Chaetomium thermophilum Ubiquitin carboxyl-terminal hydrolase (CTHT_0011600)

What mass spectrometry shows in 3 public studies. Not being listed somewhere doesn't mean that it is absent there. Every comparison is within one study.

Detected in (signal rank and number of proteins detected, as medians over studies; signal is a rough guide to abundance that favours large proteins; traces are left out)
mycelium; rank 530 of 3700 (1 study)
cultured cells; rank 1000 of 5000 (1 study)

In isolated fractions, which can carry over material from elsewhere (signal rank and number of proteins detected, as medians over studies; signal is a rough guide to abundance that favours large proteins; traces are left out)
cultured cells, high-molecular-weight SEC fractions; rank 230 of 3000 (1 study)